# Caenorhabditis elegans tufm-1 Elongation factor Tu, mitochondrial

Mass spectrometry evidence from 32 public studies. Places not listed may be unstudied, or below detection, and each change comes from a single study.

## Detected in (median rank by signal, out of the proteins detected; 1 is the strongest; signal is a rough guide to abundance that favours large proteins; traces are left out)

* whole animal: no. 260 of 4700 (4 studies, 120 to 360)
* young adult: no. 210 of 3000 (4 studies, 110 to 250)
* gonad: no. 200 of 2500 (1 study)
* larva: no. 270 of 3300 (1 study)
* dauer larva: no. 260 of 3100 (1 study)
* whole organism: no. 300 of 3800 (7 studies, 200 to 680)
* L4 larva: no. 210 of 1700 (1 study)
* germline: no. 140 of 720 (1 study)
* whole body: no. 370 of 3300 (8 studies, middle half 270 to 430)
* intestine: no. 300 of 2100 (1 study)
* whole worm: no. 340 of 1400 (1 study)
* adult worm: no. 460 of 2100 (1 study)
* whole body (Caenorhabditis elegans with Salmonella enterica): no. 180 of 320 (1 study)
* embryo: no. 770 of 1900 (1 study)

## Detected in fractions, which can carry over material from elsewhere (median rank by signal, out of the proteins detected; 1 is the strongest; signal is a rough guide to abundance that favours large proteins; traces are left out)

* whole-animal lysate, insoluble fraction: no. 200 of 2700 (1 study)
* whole animal, polysomes: no. 230 of 2900 (1 study)
* whole animal, insoluble fraction: no. 280 of 3900 (1 study)
* whole-animal lysate, soluble fraction: no. 510 of 4000 (1 study)

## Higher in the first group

* rpn-6 RNAi vs empty vector RNAi — whole day 5 adult Caenorhabditis elegans worms — 1.7-fold (n=3)

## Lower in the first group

* adult day 10 vs adult day 1 — single whole adult Caenorhabditis elegans worms — 1.7-fold (n=10)
* adult day 5 vs adult day 1 — single whole adult Caenorhabditis elegans worms — 2.2-fold (n=11)
* day 6 vs day 0, wild type — insoluble protein aggregates from Caenorhabditis elegans — 1.6-fold (n=3)
* day 5 vs day 1 of adulthood, wild type — whole adult C. elegans worms — 1.7-fold (n=4)
* day 15 vs day 1 of adulthood, wild type — whole adult C. elegans worms — 2.4-fold (n=4)

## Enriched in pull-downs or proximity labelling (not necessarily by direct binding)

* SUTU-7::TurboID pull-down vs rab-3 promoter TurboID control pull-down — streptavidin pull-downs from whole-worm lysates of Caenorhabditis elegans — 5.8-fold (n=3)